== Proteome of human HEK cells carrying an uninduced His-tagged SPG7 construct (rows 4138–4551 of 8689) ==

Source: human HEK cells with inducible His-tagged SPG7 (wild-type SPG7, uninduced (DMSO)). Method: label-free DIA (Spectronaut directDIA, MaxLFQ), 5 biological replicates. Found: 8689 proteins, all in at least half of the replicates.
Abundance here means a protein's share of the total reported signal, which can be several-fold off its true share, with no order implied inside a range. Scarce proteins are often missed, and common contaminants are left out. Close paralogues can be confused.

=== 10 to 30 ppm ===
gene_name,protein
AAK1,AP2-associated protein kinase 1
ABCC1,Multidrug resistance-associated protein 1
ABHD6,Monoacylglycerol lipase ABHD6
ABRAXAS1,BRCA1-A complex subunit Abraxas 1
ACSF2,"Medium-chain acyl-CoA ligase ACSF2, mitochondrial"
ACTMAP,Actin maturation protease
ACTR8,Actin-related protein 8
AEBP2,Zinc finger protein AEBP2
AFTPH,Aftiphilin
AGTPBP1,Cytosolic carboxypeptidase 1
ALAS1,"5-aminolevulinate synthase, non-specific, mitochondrial"
ALKBH4,Alpha-ketoglutarate-dependent dioxygenase alkB homolog 4
AMBRA1,Activating molecule in BECN1-regulated autophagy protein 1
ANKRD13A,Ankyrin repeat domain-containing protein 13A
ANKRD26,Ankyrin repeat domain-containing protein 26
ANKRD46,Ankyrin repeat domain-containing protein 46
AP4M1,AP-4 complex subunit mu-1
ARG2,"Arginase-2, mitochondrial"
ARHGEF11,Rho guanine nucleotide exchange factor 11
ARPC1A,Actin-related protein 2/3 complex subunit 1A
ARPC3,Actin-related protein 2/3 complex subunit 3
ARVCF,Splicing regulator ARVCF
ASB6,Ankyrin repeat and SOCS box protein 6
ATAT1,Alpha-tubulin N-acetyltransferase 1
ATF6,Cyclic AMP-dependent transcription factor ATF-6 alpha
ATG2A,Autophagy-related protein 2 homolog A
ATG2B,Autophagy-related protein 2 homolog B
ATP11B,Phospholipid-transporting ATPase IF
ATP13A3,Polyamine-transporting ATPase 13A3
ATP7A,Copper-transporting ATPase 1
ATXN1L,Ataxin-1-like
AURKA,Aurora kinase A
B3GALT6,"Beta-1,3-galactosyltransferase 6"
B3GAT3,Galactosylgalactosylxylosylprotein 3-beta-glucuronosyltransferase 3
BBX,HMG box transcription factor BBX
BCAR1,Breast cancer anti-estrogen resistance protein 1
BCKDK,Branched-chain alpha-ketoacid dehydrogenase kinase
BICRA,BRD4-interacting chromatin-remodeling complex-associated protein
BLM,RecQ-like DNA helicase BLM
BORCS5,BLOC-1-related complex subunit 5
BRPF3,Bromodomain and PHD finger-containing protein 3
BTBD2,BTB/POZ domain-containing protein 2
C1orf174,UPF0688 protein C1orf174
CABIN1,Calcineurin-binding protein cabin-1
CAMK1,Calcium/calmodulin-dependent protein kinase type 1
CARMIL2,"Capping protein, Arp2/3 and myosin-I linker protein 2"
CASC3,Protein CASC3
CBX6,Chromobox protein homolog 6
CCDC186,Coiled-coil domain-containing protein 186
CCDC25,Coiled-coil domain-containing protein 25
CCNC,Cyclin-C
CD276,CD276 antigen
CD320,CD320 antigen
CD55,Complement decay-accelerating factor
CDC25C,M-phase inducer phosphatase 3
CDC42EP1,Cdc42 effector protein 1
CDK8,Cyclin-dependent kinase 8
CDYL,Chromodomain Y-like protein
CELF1,CUGBP Elav-like family member 1
CENPM,Centromere protein M
CEP131,Centrosomal protein of 131 kDa
CEP97,Centrosomal protein of 97 kDa
CERS2,Ceramide synthase 2
CHEK2,Serine/threonine-protein kinase Chk2
CHST14,Carbohydrate sulfotransferase 14
CLEC16A,Protein CLEC16A
CLSPN,Claspin
CNNM3,Metal transporter CNNM3
CNPY3,Protein canopy homolog 3
CNTN1,Contactin-1
COL4A2,Collagen alpha-2(IV) chain
COMMD3,COMM domain-containing protein 3
COTL1,Coactosin-like protein
COX20,"Cytochrome c oxidase assembly protein COX20, mitochondrial"
CRYBG3,Very large A-kinase anchor protein
CRYZL1,Quinone oxidoreductase-like protein 1
CTSC,Dipeptidyl peptidase 1
CUEDC2,CUE domain-containing protein 2
CUL5,Cullin-5
CUL7,Cullin-7
CWC25,Pre-mRNA-splicing factor CWC25 homolog
CWF19L2,CWF19-like protein 2
CYP4X1,Cytochrome P450 4X1
D2HGDH,"D-2-hydroxyglutarate dehydrogenase, mitochondrial"
DAGLB,Diacylglycerol lipase-beta
DAPK3,Death-associated protein kinase 3
DCAF5,DDB1- and CUL4-associated factor 5
DCLK1,Serine/threonine-protein kinase DCLK1
DCTN6,Dynactin subunit 6
DDHD1,Phospholipase DDHD1
DDX28,Probable ATP-dependent RNA helicase DDX28
DGLUCY,"D-glutamate cyclase, mitochondrial"
DHX40,Probable ATP-dependent RNA helicase DHX40
DIAPH2,Protein diaphanous homolog 2
DMAC2,Distal membrane-arm assembly complex protein 2
DMXL2,DmX-like protein 2
DNAAF10,Dynein axonemal assembly factor 10
DNAJC13,DnaJ homolog subfamily C member 13
DNAJC16,DnaJ homolog subfamily C member 16
DNMBP,Dynamin-binding protein
DNMT3A,DNA (cytosine-5)-methyltransferase 3A
DOCK1,Dedicator of cytokinesis protein 1
DVL3,Segment polarity protein dishevelled homolog DVL-3
DYM,Dymeclin
E2F3,Transcription factor E2F3
EAF1,ELL-associated factor 1
ECSIT,"Evolutionarily conserved signaling intermediate in Toll pathway, mitochondrial"
ECT2,Protein ECT2
EDIL3,EGF-like repeat and discoidin I-like domain-containing protein 3
EFHD1,EF-hand domain-containing protein D1
EGFR,Epidermal growth factor receptor
ELMO2,Engulfment and cell motility protein 2
EMC7,Endoplasmic reticulum membrane protein complex subunit 7
ENDOG,"Endonuclease G, mitochondrial"
ENGASE,Cytosolic endo-beta-N-acetylglucosaminidase
EPHA2,Ephrin type-A receptor 2
EPHA5,Ephrin type-A receptor 5
EPHB4,Ephrin type-B receptor 4
ERAP1,Endoplasmic reticulum aminopeptidase 1
ERF,ETS domain-containing transcription factor ERF
EVI5,Ecotropic viral integration site 5 protein homolog
EXOC6B,Exocyst complex component 6B
FADD,FAS-associated death domain protein
FADS1,Acyl-CoA (8-3)-desaturase
FANCG,Fanconi anemia group G protein
FBRS,Probable fibrosin-1
FBXL20,F-box/LRR-repeat protein 20
FBXO4,F-box only protein 4
FBXO42,F-box only protein 42
FBXO7,F-box only protein 7
FBXO9,F-box only protein 9
FKBP7,Peptidyl-prolyl cis-trans isomerase FKBP7
FKBP9,Peptidyl-prolyl cis-trans isomerase FKBP9
FNTB,Protein farnesyltransferase subunit beta
FOXJ3,Forkhead box protein J3
FOXK1,Forkhead box protein K1
FUT8,"Alpha-(1,6)-fucosyltransferase"
FXN,"Frataxin, mitochondrial"
GAB1,GRB2-associated-binding protein 1
GAN,Gigaxonin
GGA3,ADP-ribosylation factor-binding protein GGA3
GIN1,Gypsy retrotransposon integrase-like protein 1
GKAP1,G kinase-anchoring protein 1
GLT8D1,Glycosyltransferase 8 domain-containing protein 1
GMPR,GMP reductase 1
GON4L,GON-4-like protein
GPRASP2,G-protein coupled receptor-associated sorting protein 2
GRB10,Growth factor receptor-bound protein 10
GRN,Progranulin
GSPT2,Eukaryotic peptide chain release factor GTP-binding subunit ERF3B
HAUS8,HAUS augmin-like complex subunit 8
HDHD2,Haloacid dehalogenase-like hydrolase domain-containing protein 2
HECTD4,Probable E3 ubiquitin-protein ligase HECTD4
HMGXB4,HMG domain-containing protein 4
HOXA5,Homeobox protein Hox-A5
HOXA9,Homeobox protein Hox-A9
HS2ST1,Heparan sulfate 2-O-sulfotransferase 1
HSF1,Heat shock factor protein 1
IDH3G,"Isocitrate dehydrogenase [NAD] subunit gamma, mitochondrial"
IFT25,Intraflagellar transport protein 25 homolog
IFT52,Intraflagellar transport protein 52 homolog
IKBKB,Inhibitor of nuclear factor kappa-B kinase subunit beta
IL18,Interleukin-18
ILRUN,Protein ILRUN
IMPA2,Inositol monophosphatase 2
INPP5A,Inositol polyphosphate-5-phosphatase A
INTS12,Integrator complex subunit 12
INTS6,Integrator complex subunit 6
IQGAP3,Ras GTPase-activating-like protein IQGAP3
IWS1,Protein IWS1 homolog
JMJD6,Bifunctional arginine demethylase and lysyl-hydroxylase JMJD6
KANK2,KN motif and ankyrin repeat domain-containing protein 2
KAT6A,Histone acetyltransferase KAT6A
KCTD10,BTB/POZ domain-containing adapter for CUL3-mediated RhoA degradation protein 3
KDM3A,Lysine-specific demethylase 3A
KDM4A,Lysine-specific demethylase 4A
KEAP1,Kelch-like ECH-associated protein 1
KIFAP3,Kinesin-associated protein 3
KLHL11,Kelch-like protein 11
KLHL26,Kelch-like protein 26
LETMD1,LETM1 domain-containing protein 1
LGMN,Legumain
LONP2,"Lon protease homolog 2, peroxisomal"
LRCH2,Leucine-rich repeat and calponin homology domain-containing protein 2
LRFN1,Leucine-rich repeat and fibronectin type III domain-containing protein 1
LRRC1,Leucine-rich repeat-containing protein 1
MACROD1,ADP-ribose glycohydrolase MACROD1
MAD2L1BP,MAD2L1-binding protein
MAN1B1,"Endoplasmic reticulum mannosyl-oligosaccharide 1,2-alpha-mannosidase"
MAP1A,Microtubule-associated protein 1A
MAP3K3,Mitogen-activated protein kinase kinase kinase 3
MAPK14,Mitogen-activated protein kinase 14
MAPK8,Mitogen-activated protein kinase 8
MAPRE1,Microtubule-associated protein RP/EB family member 1
MARK1,Serine/threonine-protein kinase MARK1
MBIP,MAP3K12-binding inhibitory protein 1
MBOAT2,Membrane-bound glycerophospholipid O-acyltransferase 2
MCC,Colorectal mutant cancer protein
MCCC1,"Methylcrotonoyl-CoA carboxylase subunit alpha, mitochondrial"
MCM3AP,Germinal-center associated nuclear protein
MED18,Mediator of RNA polymerase II transcription subunit 18
MED4,Mediator of RNA polymerase II transcription subunit 4
MEF2D,Myocyte-specific enhancer factor 2D
MEIS1,Homeobox protein Meis1
METAP1,Methionine aminopeptidase 1
MGST3,"Glutathione S-transferase 3, mitochondrial"
MKKS,Alternative protein MKKS
MMP15,Matrix metalloproteinase-15
MOCS3,Adenylyltransferase and sulfurtransferase MOCS3
MOXD1,DBH-like monooxygenase protein 1
MPDU1,Mannose-P-dolichol utilization defect 1 protein
MRPL15,Large ribosomal subunit protein uL15m
MRPL53,Large ribosomal subunit protein mL53
MRPS33,Small ribosomal subunit protein mS33
MTFR1L,Mitochondrial fission regulator 1-like
MTHFR,Methylenetetrahydrofolate reductase (NADPH)
MYBL2,Myb-related protein B
MYC,Myc proto-oncogene protein
NAGLU,Alpha-N-acetylglucosaminidase
NDUFA8,NADH dehydrogenase [ubiquinone] 1 alpha subcomplex subunit 8
NDUFAB1,"Acyl carrier protein, mitochondrial"
NDUFS8,"NADH dehydrogenase [ubiquinone] iron-sulfur protein 8, mitochondrial"
NECAP1,Adaptin ear-binding coat-associated protein 1
NEDD4,E3 ubiquitin-protein ligase NEDD4
NEK1,Serine/threonine-protein kinase Nek1
NEK7,Serine/threonine-protein kinase Nek7
NF2,Merlin
NFATC2IP,NFATC2-interacting protein
NFRKB,Nuclear factor related to kappa-B-binding protein
NGLY1,Peptide-N(4)-(N-acetyl-beta-glucosaminyl)asparagine amidase
NIBAN1,Protein Niban 1
NKIRAS1,NF-kappa-B inhibitor-interacting Ras-like protein 1
NME7,Nucleoside diphosphate kinase homolog 7
NOA1,Nitric oxide-associated protein 1
NOPCHAP1,NOP protein chaperone 1
NR2C2,Nuclear receptor subfamily 2 group C member 2
NRM,Nurim
NSRP1,Nuclear speckle splicing regulatory protein 1
NSUN6,tRNA (cytosine(72)-C(5))-methyltransferase NSUN6
NTHL1,Endonuclease III-like protein 1
NTMT1,N-terminal Xaa-Pro-Lys N-methyltransferase 1
NUBPL,Iron-sulfur cluster transfer protein NUBPL
NUCB2,Nucleobindin-2
NUDT9,"ADP-ribose pyrophosphatase, mitochondrial"
OFD1,Centriole and centriolar satellite protein OFD1
ORC1,Origin recognition complex subunit 1
OSBPL1A,Oxysterol-binding protein-related protein 1
OSTC,Oligosaccharyltransferase complex subunit OSTC
P3H3,Prolyl 3-hydroxylase 3
PALS1,Protein PALS1
PARP2,Poly [ADP-ribose] polymerase 2
PCGF3,Polycomb group RING finger protein 3
PDZD11,PDZ domain-containing protein 11
PFKFB3,"6-phosphofructo-2-kinase/fructose-2,6-bisphosphatase 3"
PHC2,Polyhomeotic-like protein 2
PHC3,Polyhomeotic-like protein 3
PHKA1,"Phosphorylase b kinase regulatory subunit alpha, skeletal muscle isoform"
PIAS4,E3 SUMO-protein ligase PIAS4
PIGK,GPI-anchor transamidase
PIGS,GPI-anchor transamidase component PIGS
PIK3R2,Phosphatidylinositol 3-kinase regulatory subunit beta
PIP4P1,"Type 1 phosphatidylinositol 4,5-bisphosphate 4-phosphatase"
PLA2G15,Lysosomal phospholipase A and acyltransferase
PLCL2,Inactive phospholipase C-like protein 2
PLEKHA7,Pleckstrin homology domain-containing family A member 7
POGK,Pogo transposable element with KRAB domain
POGLUT2,Protein O-glucosyltransferase 2
POLR3E,DNA-directed RNA polymerase III subunit RPC5
POM121C,Nuclear envelope pore membrane protein POM 121C
POMK,Protein O-mannose kinase
POU2F1,"POU domain, class 2, transcription factor 1"
PPM1B,Protein phosphatase 1B
PPM1H,Protein phosphatase 1H
PPP1R14B,Protein phosphatase 1 regulatory subunit 14B
PPP1R14C,Protein phosphatase 1 regulatory subunit 14C
PPP1R2,Protein phosphatase inhibitor 2
PPP2R5C,Serine/threonine-protein phosphatase 2A 56 kDa regulatory subunit gamma isoform
PPP3CC,Serine/threonine-protein phosphatase 2B catalytic subunit gamma isoform
PPP6C,Serine/threonine-protein phosphatase 6 catalytic subunit
PPP6R2,Serine/threonine-protein phosphatase 6 regulatory subunit 2
PPT1,Palmitoyl-protein thioesterase 1
PRCC,Proline-rich protein PRCC
PRDM2,PR domain zinc finger protein 2
PRKG1,cGMP-dependent protein kinase 1
PRKRA,Interferon-inducible double-stranded RNA-dependent protein kinase activator A
PRTFDC1,Phosphoribosyltransferase domain-containing protein 1
PRUNE2,Protein prune homolog 2
PSEN2,Presenilin-2
PSTPIP2,Proline-serine-threonine phosphatase-interacting protein 2
PTPN12,Tyrosine-protein phosphatase non-receptor type 12
R3HDM1,R3H domain-containing protein 1
RAC1,Ras-related C3 botulinum toxin substrate 1
RAD51C,DNA repair protein RAD51 homolog 3
RASSF8,Ras association domain-containing protein 8
RAVER2,Ribonucleoprotein PTB-binding 2
RBIS,Ribosomal biogenesis factor
RBSN,Rabenosyn-5
RCC1L,RCC1-like G exchanging factor-like protein
RECQL4,ATP-dependent DNA helicase Q4
REEP2,Receptor expression-enhancing protein 2
RETSAT,"All-trans-retinol 13,14-reductase"
RFWD3,E3 ubiquitin-protein ligase RFWD3
RMND1,Required for meiotic nuclear division protein 1 homolog
RNF213,E3 ubiquitin-protein ligase RNF213
ROR1,Inactive tyrosine-protein kinase transmembrane receptor ROR1
RPAP1,RNA polymerase II-associated protein 1
RPS6KA4,Ribosomal protein S6 kinase alpha-4
RPS6KA5,Ribosomal protein S6 kinase alpha-5
RREB1,Ras-responsive element-binding protein 1
RSBN1,Lysine-specific demethylase 9
RSPH10B2/RSPH10B,Radial spoke head 10 homolog B2
RSRC1,Serine/Arginine-related protein 53
SEC22A,Vesicle-trafficking protein SEC22a
SELENOS,Selenoprotein S
SEPTIN6,Septin-6
SESN1,Sestrin-1
SETD2,Histone-lysine N-methyltransferase SETD2
SIL1,Nucleotide exchange factor SIL1
SIPA1,Signal-induced proliferation-associated protein 1
SIX1,Homeobox protein SIX1
SLAIN1,SLAIN motif-containing protein 1
SLC12A4,Solute carrier family 12 member 4
SLC2A1,"Solute carrier family 2, facilitated glucose transporter member 1"
SLC35B2,Adenosine 3'-phospho 5'-phosphosulfate transporter 1
SLC35E1,Solute carrier family 35 member E1
SLC44A1,Choline transporter-like protein 1
SLC5A3,Sodium/myo-inositol cotransporter
SLC6A15,Sodium-dependent neutral amino acid transporter B(0)AT2
SLC7A6OS,Probable RNA polymerase II nuclear localization protein SLC7A6OS
SMAD2,Mothers against decapentaplegic homolog 2
SMARCAL1,SWI/SNF-related matrix-associated actin-dependent regulator of chromatin subfamily A-like protein 1
SMCR8,Guanine nucleotide exchange protein SMCR8
SNX29,Sorting nexin-29
SNX7,Sorting nexin-7
SORBS1,Sorbin and SH3 domain-containing protein 1
SOS1,Son of sevenless homolog 1
SRSF12,Serine/arginine-rich splicing factor 12
SSX2IP,Afadin- and alpha-actinin-binding protein
STK11IP,Serine/threonine-protein kinase 11-interacting protein
STX6,Syntaxin-6
SUOX,"Sulfite oxidase, mitochondrial"
SUPT7L,STAGA complex 65 subunit gamma
SYNJ2,Synaptojanin-2
TACO1,Translational activator of cytochrome c oxidase 1
TADA2A,Transcriptional adapter 2-alpha
TAF1,Transcription initiation factor TFIID subunit 1
TAPT1,Transmembrane anterior posterior transformation protein 1 homolog
TARBP2,RISC-loading complex subunit TARBP2
TASOR,Protein TASOR
TASOR2,Protein TASOR 2
TBC1D1,TBC1 domain family member 1
TBC1D10B,TBC1 domain family member 10B
TBC1D22A,TBC1 domain family member 22A
TCEAL3,Transcription elongation factor A protein-like 3
TDRKH,Tudor and KH domain-containing protein
TIGAR,"Fructose-2,6-bisphosphatase TIGAR"
TIMP1,Metalloproteinase inhibitor 1
TJAP1,Tight junction-associated protein 1
TK1,"Thymidine kinase, cytosolic"
TKFC,Triokinase/FMN cyclase
TLE5,TLE family member 5
TLK1,Serine/threonine-protein kinase tousled-like 1
TMEM201,Transmembrane protein 201
TP53BP2,Apoptosis-stimulating of p53 protein 2
TPD52L1,Tumor protein D53
TRAPPC12,Trafficking protein particle complex subunit 12
TRPS1,Zinc finger transcription factor Trps1
TSEN34,tRNA-splicing endonuclease subunit Sen34
TSEN54,tRNA-splicing endonuclease subunit Sen54
TSPAN6,Tetraspanin-6
TSPYL2,Testis-specific Y-encoded-like protein 2
TTC9,Tetratricopeptide repeat protein 9A
TTF1,Transcription termination factor 1
TTI1,TELO2-interacting protein 1 homolog
TXNDC16,Thioredoxin domain-containing protein 16
TYSND1,Peroxisomal leader peptide-processing protease
TYW5,tRNA wybutosine-synthesizing protein 5
UBE2V2,Ubiquitin-conjugating enzyme E2 variant 2
UBL7,Ubiquitin-like protein 7
UBR2,E3 ubiquitin-protein ligase UBR2
UBTD2,Ubiquitin domain-containing protein 2
UGT8,2-hydroxyacylsphingosine 1-beta-galactosyltransferase
ULBP1,UL16-binding protein 1
USP3,Ubiquitin carboxyl-terminal hydrolase 3
USP34,Ubiquitin carboxyl-terminal hydrolase 34
VAV2,Guanine nucleotide exchange factor VAV2
VPS16,Vacuolar protein sorting-associated protein 16 homolog
VPS28,Vacuolar protein sorting-associated protein 28 homolog
VPS37A,Vacuolar protein sorting-associated protein 37A
VPS41,Vacuolar protein sorting-associated protein 41 homolog
WASHC4,WASH complex subunit 4
WASL,Actin nucleation-promoting factor WASL
WBP4,WW domain-binding protein 4
WDR73,Integrator complex assembly factor WDR73
WDR81,WD repeat-containing protein 81
WDR89,WD repeat-containing protein 89
WRN,Bifunctional 3'-5' exonuclease/ATP-dependent helicase WRN
ZBTB21,Zinc finger and BTB domain-containing protein 21
ZC3H18,Zinc finger CCCH domain-containing protein 18
ZDHHC13,Palmitoyltransferase ZDHHC13
ZFP91,E3 ubiquitin-protein ligase ZFP91
ZFYVE19,Abscission/NoCut checkpoint regulator
ZMYM3,Zinc finger MYM-type protein 3
ZNF280C,Zinc finger protein 280C
ZNF281,Zinc finger protein 281
ZNF285,Zinc finger protein 285
ZNF384,Zinc finger protein 384
ZNF566,Zinc finger protein 566
ZNF581,Zinc finger protein 581
ZNF592,Zinc finger protein 592
ZNF609,Zinc finger protein 609
ZNF629,Zinc finger protein 629
ZNF8,Zinc finger protein 8
ZNHIT2,Zinc finger HIT domain-containing protein 2